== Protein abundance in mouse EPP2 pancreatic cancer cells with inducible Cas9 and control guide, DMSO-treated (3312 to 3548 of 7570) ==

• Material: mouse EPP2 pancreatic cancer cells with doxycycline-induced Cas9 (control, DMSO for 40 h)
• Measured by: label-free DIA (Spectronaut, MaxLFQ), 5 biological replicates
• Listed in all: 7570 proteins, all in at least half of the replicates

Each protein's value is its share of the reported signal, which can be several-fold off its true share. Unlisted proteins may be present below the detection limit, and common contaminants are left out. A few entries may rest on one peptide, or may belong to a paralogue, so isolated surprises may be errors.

3312. Ankzf1, tRNA endonuclease ANKZF1	22 ppm
3313. Mbnl2, Muscleblind-like protein 2	22 ppm
3314. Notch2, Neurogenic locus notch homolog protein 2	22 ppm
3315. Tada1, Transcriptional adapter 1	22 ppm
3316. Sufu, Suppressor of fused homolog	22 ppm
3317. Lats1, Serine/threonine-protein kinase LATS1	22 ppm
3318. Tktl1, Transketolase-like protein 1	22 ppm
3319. Wdr45, WD repeat domain phosphoinositide-interacting protein 4	22 ppm
3320. Setdb1, Histone-lysine N-methyltransferase SETDB1	22 ppm
3321. Dusp12, Dual specificity protein phosphatase 12	22 ppm
3322. Arl6, ADP-ribosylation factor-like protein 6	22 ppm
3323. Heatr5a, HEAT repeat-containing protein 5A	22 ppm
3324. Orc2, Origin recognition complex subunit 2	22 ppm
3325. Kgd4, Alpha-ketoglutarate dehydrogenase component 4	22 ppm
3326. Zcchc4, rRNA N(6)-adenosine-methyltransferase ZCCHC4	22 ppm
3327. Ntan1, Protein N-terminal asparagine amidohydrolase	22 ppm
3328. Rcl1, RNA 3'-terminal phosphate cyclase-like protein	22 ppm
3329. Hkdc1, Hexokinase HKDC1	22 ppm
3330. Znf771, Zinc finger protein 771	22 ppm
3331. Isy1, Pre-mRNA-splicing factor ISY1 homolog	22 ppm
3332. Mfsd10, Major facilitator superfamily domain-containing protein 10	22 ppm
3333. Agpat1, 1-acyl-sn-glycerol-3-phosphate acyltransferase alpha	22 ppm
3334. Ptpn13, Tyrosine-protein phosphatase non-receptor type 13	22 ppm
3335. Gga1, ADP-ribosylation factor-binding protein GGA1	22 ppm
3336. Dck, Deoxycytidine kinase	22 ppm
3337. Dapk3, Death-associated protein kinase 3	22 ppm
3338. Grk6, G protein-coupled receptor kinase 6	22 ppm
3339. Myadm, Myeloid-associated differentiation marker	22 ppm
3340. Zc2hc1a, Zinc finger C2HC domain-containing protein 1A	22 ppm
3341. Actbl2, Beta-actin-like protein 2	22 ppm
3342. Twist2, Twist-related protein 2	22 ppm
3343. Pter, N-acetyltaurine hydrolase	22 ppm
3344. Acad8, Isobutyryl-CoA dehydrogenase, mitochondrial	22 ppm
3345. Cdc20, Cell division cycle protein 20 homolog	22 ppm
3346. Polr3b, DNA-directed RNA polymerase III subunit RPC2	22 ppm
3347. Galnt7, N-acetylgalactosaminyltransferase 7	22 ppm
3348. Acadsb, Short/branched chain specific acyl-CoA dehydrogenase, mitochondrial	22 ppm
3349. Orc5, Origin recognition complex subunit 5	22 ppm
3350. Tmem14c, Transmembrane protein 14C	22 ppm
3351. Rpia, Ribose-5-phosphate isomerase	22 ppm
3352. Ctdspl2, CTD small phosphatase-like protein 2	22 ppm
3353. Mrps2, Small ribosomal subunit protein uS2m	22 ppm
3354. Rbfa, Putative ribosome-binding factor A, mitochondrial	22 ppm
3355. Ndufb3, NADH dehydrogenase [ubiquinone] 1 beta subcomplex subunit 3	22 ppm
3356. Wdr89, WD repeat-containing protein 89	22 ppm
3357. Spin1, Spindlin-1	22 ppm
3358. Lars2, Probable leucine--tRNA ligase, mitochondrial	21 ppm
3359. H1f10, H1.10 linker histone	21 ppm
3360. Mrps12, Small ribosomal subunit protein uS12m	21 ppm
3361. Cd81, CD81 antigen	21 ppm
3362. Akt2, RAC-beta serine/threonine-protein kinase	21 ppm
3363. Bicd2, Protein bicaudal D homolog 2	21 ppm
3364. Mlf2, Myeloid leukemia factor 2	21 ppm
3365. Gale, UDP-glucose 4-epimerase	21 ppm
3366. S100a13, Protein S100-A13	21 ppm
3367. Rsl24d1, Probable ribosome biogenesis protein RLP24	21 ppm
3368. Mkln1, Muskelin	21 ppm
3369. Trim33, E3 ubiquitin-protein ligase TRIM33	21 ppm
3370. Hk1, Hexokinase-1	21 ppm
3371. Itsn1, Intersectin-1	21 ppm
3372. Ints10, Integrator complex subunit 10	21 ppm
3373. Pelo, Protein pelota homolog	21 ppm
3374. Rbm19, Probable RNA-binding protein 19	21 ppm
3375. Actr10, Actin-related protein 10	21 ppm
3376. Scyl2, SCY1-like protein 2	21 ppm
3377. Thoc5, THO complex subunit 5 homolog	21 ppm
3378. Tom1l2, TOM1-like protein 2	21 ppm
3379. Cnot4, CCR4-NOT transcription complex subunit 4	21 ppm
3380. Dctn6, Dynactin subunit 6	21 ppm
3381. Pam16, Mitochondrial import inner membrane translocase subunit TIM16	21 ppm
3382. Hddc2, 5'-deoxynucleotidase HDDC2	21 ppm
3383. Mad1l1, Mitotic spindle assembly checkpoint protein MAD1	21 ppm
3384. Ak6, Adenylate kinase isoenzyme 6	21 ppm
3385. Pgs1, CDP-diacylglycerol--glycerol-3-phosphate 3-phosphatidyltransferase, mitochondrial	21 ppm
3386. Ranbp9, Ran-binding protein 9	21 ppm
3387. Ammecr1, Nuclear protein AMMECR1	21 ppm
3388. Arhgap18, Rho GTPase-activating protein 18	21 ppm
3389. Pdpk1, 3-phosphoinositide-dependent protein kinase 1	21 ppm
3390. Ppef2, Serine/threonine-protein phosphatase with EF-hands 2	21 ppm
3391. Wdsub1, WD repeat, SAM and U-box domain-containing protein 1	21 ppm
3392. Pak4, Serine/threonine-protein kinase PAK 4	21 ppm
3393. Vps52, Vacuolar protein sorting-associated protein 52 homolog	21 ppm
3394. Nelfcd, Negative elongation factor D	21 ppm
3395. Cactin, Splicing factor Cactin	21 ppm
3396. Vwa8, von Willebrand factor A domain-containing protein 8	21 ppm
3397. Ndufb9, NADH dehydrogenase [ubiquinone] 1 beta subcomplex subunit 9	21 ppm
3398. Ell, RNA polymerase II elongation factor ELL	21 ppm
3399. Vps18, Vacuolar protein sorting-associated protein 18 homolog	21 ppm
3400. Vps11, Vacuolar protein sorting-associated protein 11 homolog	21 ppm
3401. Ptgr1, Prostaglandin reductase 1	21 ppm
3402. Bloc1s1, Biogenesis of lysosome-related organelles complex 1 subunit 1	21 ppm
3403. Tmed4, Transmembrane emp24 domain-containing protein 4	21 ppm
3404. Phf10, PHD finger protein 10	21 ppm
3405. Mrpl16, Large ribosomal subunit protein uL16m	21 ppm
3406. Utp14a, U3 small nucleolar RNA-associated protein 14 homolog A	21 ppm
3407. Cbr4, 3-oxoacyl-[acyl-carrier-protein] reductase	21 ppm
3408. Adprs, ADP-ribosylhydrolase ARH3	21 ppm
3409. Arl6ip1, ADP-ribosylation factor-like protein 6-interacting protein 1	21 ppm
3410. Cdca5, Sororin	21 ppm
3411. Bcar1, Breast cancer anti-estrogen resistance protein 1	21 ppm
3412. Myo1b, Unconventional myosin-Ib	21 ppm
3413. Fbln1, Fibulin-1	21 ppm
3414. Snx17, Sorting nexin-17	21 ppm
3415. Sh3bgrl, Adapter Sh3bgrl	21 ppm
3416. Syf2, Pre-mRNA-splicing factor SYF2	21 ppm
3417. Zswim8, Zinc finger SWIM domain-containing protein 8	21 ppm
3418. Trrap, Transformation/transcription domain-associated protein	21 ppm
3419. Epm2aip1, EPM2A-interacting protein 1	21 ppm
3420. Sfr1, Swi5-dependent recombination DNA repair protein 1 homolog	21 ppm
3421. Pask, PAS domain-containing serine/threonine-protein kinase	21 ppm
3422. Foxk2, Forkhead box protein K2	21 ppm
3423. Cit, Citron Rho-interacting kinase	21 ppm
3424. Gnaq, Guanine nucleotide-binding protein G(q) subunit alpha	21 ppm
3425. Pop4, Ribonuclease P protein subunit p29	21 ppm
3426. Fhip2a, FHF complex subunit HOOK interacting protein 2A	21 ppm
3427. Ube4a, Ubiquitin conjugation factor E4 A	21 ppm
3428. Hacd3, Very-long-chain (3R)-3-hydroxyacyl-CoA dehydratase 3	21 ppm
3429. Ckap2l, Cytoskeleton-associated protein 2-like	21 ppm
3430. Cog4, Conserved oligomeric Golgi complex subunit 4	21 ppm
3431. Gli2, Zinc finger protein GLI2	21 ppm
3432. Mrps7, Small ribosomal subunit protein uS7m	21 ppm
3433. Ndufb5, NADH dehydrogenase [ubiquinone] 1 beta subcomplex subunit 5, mitochondrial	21 ppm
3434. Tssc4, U5 small nuclear ribonucleoprotein TSSC4	21 ppm
3435. Txnl4a, Thioredoxin-like protein 4A	21 ppm
3436. Gnpat, Dihydroxyacetone phosphate acyltransferase	21 ppm
3437. Ptpn21, Tyrosine-protein phosphatase non-receptor type 21	21 ppm
3438. Elovl5, Very long chain fatty acid elongase 5	21 ppm
3439. Nqo2, Ribosyldihydronicotinamide dehydrogenase [quinone]	21 ppm
3440. Myo1a, Unconventional myosin-Ia	21 ppm
3441. H3-5/H3-3a, Histone H3.3C	21 ppm
3442. Ncbp3, Nuclear cap-binding protein subunit 3	21 ppm
3443. Ano6, Anoctamin-6	21 ppm
3444. Acsf3, Malonate--CoA ligase ACSF3, mitochondrial	21 ppm
3445. Chchd7, Coiled-coil-helix-coiled-coil-helix domain-containing protein 7	21 ppm
3446. Ifi211, Interferon-activable protein 211	21 ppm
3447. Ccdc86, Coiled-coil domain-containing protein 86	21 ppm
3448. Pole3, DNA polymerase epsilon subunit 3	21 ppm
3449. QNG1, Queuosine 5'-phosphate N-glycosylase/hydrolase	21 ppm
3450. Ppp6r1, Serine/threonine-protein phosphatase 6 regulatory subunit 1	21 ppm
3451. Uxt, Protein UXT	20 ppm
3452. Nadk2, NAD kinase 2, mitochondrial	20 ppm
3453. Cst3, Cystatin-C	20 ppm
3454. Chmp1a, Charged multivesicular body protein 1a	20 ppm
3455. Sipa1l3, Signal-induced proliferation-associated 1-like protein 3	20 ppm
3456. Mrpl43, Large ribosomal subunit protein mL43	20 ppm
3457. Ctsa, Lysosomal protective protein	20 ppm
3458. Caap1, Caspase activity and apoptosis inhibitor 1	20 ppm
3459. Lactb, Serine beta-lactamase-like protein LACTB, mitochondrial	20 ppm
3460. Cnpy2, Protein canopy homolog 2	20 ppm
3461. Slc38a2, Sodium-coupled neutral amino acid symporter 2	20 ppm
3462. Dennd4a, DENN/MADD domain containing 4A	20 ppm
3463. Smap, Small acidic protein	20 ppm
3464. Ptp4a2, Protein tyrosine phosphatase type IVA 2	20 ppm
3465. Adat2, tRNA-specific adenosine deaminase 2	20 ppm
3466. Smad5, Mothers against decapentaplegic homolog 5	20 ppm
3467. Actr5, Actin-related protein 5	20 ppm
3468. Lypla2, Acyl-protein thioesterase 2	20 ppm
3469. Erf, ETS domain-containing transcription factor ERF	20 ppm
3470. Ldlr, Low-density lipoprotein receptor	20 ppm
3471. Tfdp1, Transcription factor Dp-1	20 ppm
3472. Cebpb, CCAAT/enhancer-binding protein beta	20 ppm
3473. Zfpl1, Zinc finger protein-like 1	20 ppm
3474. Tle3, Transducin-like enhancer protein 3	20 ppm
3475. Gys1, Glycogen [starch] synthase, muscle	20 ppm
3476. Sacs, Sacsin	20 ppm
3477. Mapkapk2, MAP kinase-activated protein kinase 2	20 ppm
3478. Surf2, Surfeit locus protein 2	20 ppm
3479. Q3U6N9, UPF0488 protein C8orf33 homolog	20 ppm
3480. Ifrd1, Interferon-related developmental regulator 1	20 ppm
3481. Tmem115, Transmembrane protein 115	20 ppm
3482. Flad1, FAD synthase	20 ppm
3483. Taf6l, TAF6-like RNA polymerase II p300/CBP-associated factor-associated factor 65 kDa subunit 6L	20 ppm
3484. Ttc39b, Tetratricopeptide repeat protein 39B	20 ppm
3485. Phf8, Histone lysine demethylase PHF8	20 ppm
3486. Nav1, Neuron navigator 1	20 ppm
3487. Uqcc2, Ubiquinol-cytochrome c reductase complex assembly factor 2	20 ppm
3488. Naa40, N-alpha-acetyltransferase 40	20 ppm
3489. Suds3, Sin3 histone deacetylase corepressor complex component SDS3	20 ppm
3490. Smarcd1, SWI/SNF-related matrix-associated actin-dependent regulator of chromatin subfamily D member 1	20 ppm
3491. Nfs1, Cysteine desulfurase	20 ppm
3492. Lemd3, Inner nuclear membrane protein Man1	20 ppm
3493. Zbtb8os, Protein archease	20 ppm
3494. L3hypdh, Trans-L-3-hydroxyproline dehydratase	20 ppm
3495. Osbpl3, Oxysterol-binding protein-related protein 3	20 ppm
3496. Rock1, Rho-associated protein kinase 1	20 ppm
3497. Arfip1, Arfaptin-1	20 ppm
3498. Cox7a2, Cytochrome c oxidase subunit 7A2, mitochondrial	20 ppm
3499. Ercc3, General transcription and DNA repair factor IIH helicase/translocase subunit XPB	20 ppm
3500. St3gal6, Type 2 lactosamine alpha-2,3-sialyltransferase	20 ppm
3501. Wbp2, WW domain-binding protein 2	20 ppm
3502. Hmgn1, Non-histone chromosomal protein HMG-14	20 ppm
3503. Washc4, WASH complex subunit 4	20 ppm
3504. Bcap31, B-cell receptor-associated protein 31	20 ppm
3505. Taco1, Translational activator of cytochrome c oxidase 1	20 ppm
3506. Rxra, Retinoic acid receptor RXR-alpha	20 ppm
3507. Inf2, Inverted formin-2	20 ppm
3508. Trappc1, Trafficking protein particle complex subunit 1	20 ppm
3509. Tsr2, Pre-rRNA-processing protein TSR2 homolog	20 ppm
3510. Mafg, Transcription factor MafG	20 ppm
3511. Fyco1, FYVE and coiled-coil domain-containing protein 1	20 ppm
3512. Ngrn, Neugrin	20 ppm
3513. Agk, Acylglycerol kinase, mitochondrial	20 ppm
3514. Topbp1, DNA topoisomerase 2-binding protein 1	20 ppm
3515. Mrpl55, Large ribosomal subunit protein mL55	20 ppm
3516. Gipc1, PDZ domain-containing protein GIPC1	20 ppm
3517. Gm55359, Predicted gene, 55359	20 ppm
3518. Zmym4, Zinc finger MYM-type protein 4	20 ppm
3519. Serpinb9, Leukocyte elastase inhibitor	20 ppm
3520. Pxdc1, PX domain-containing protein 1	20 ppm
3521. H6pd, GDH/6PGL endoplasmic bifunctional protein	20 ppm
3522. Stat3, Signal transducer and activator of transcription 3	20 ppm
3523. Haus4, HAUS augmin-like complex subunit 4	20 ppm
3524. Mphosph6, M-phase phosphoprotein 6	20 ppm
3525. Polb, DNA polymerase beta	20 ppm
3526. Eci2, Enoyl-CoA delta isomerase 2	20 ppm
3527. Sh3glb2, Endophilin-B2	20 ppm
3528. Sra1, Steroid receptor RNA activator 1	20 ppm
3529. Scfd2, Sec1 family domain-containing protein 2	20 ppm
3530. Ccz1, Vacuolar fusion protein CCZ1 homolog	20 ppm
3531. Znf516, Zinc finger protein 516	20 ppm
3532. Ddrgk1, DDRGK domain-containing protein 1	19 ppm
3533. Incenp, Inner centromere protein	19 ppm
3534. Fsaf1, 40S small subunit processome assembly factor 1	19 ppm
3535. Ubxn6, UBX domain-containing protein 6	19 ppm
3536. Chd6, Chromodomain-helicase-DNA-binding protein 6	19 ppm
3537. Sil1, Nucleotide exchange factor SIL1	19 ppm
3538. Spcs2, Signal peptidase complex subunit 2	19 ppm
3539. Slc6a6, Sodium- and chloride-dependent taurine transporter	19 ppm
3540. Phf3, PHD finger protein 3	19 ppm
3541. Khdrbs3, KH domain-containing, RNA-binding, signal transduction-associated protein 3	19 ppm
3542. Atp6v1d, V-type proton ATPase subunit D	19 ppm
3543. Pip4k2a, Phosphatidylinositol 5-phosphate 4-kinase type-2 alpha	19 ppm
3544. Rad18, E3 ubiquitin-protein ligase RAD18	19 ppm
3545. Micos13, MICOS complex subunit MIC13	19 ppm
3546. Asap2, Arf-GAP with SH3 domain, ANK repeat and PH domain-containing protein 2	19 ppm
3547. Itpr2, Inositol 1,4,5-trisphosphate-gated calcium channel ITPR2	19 ppm
3548. Myo9b, Unconventional myosin-IXb	19 ppm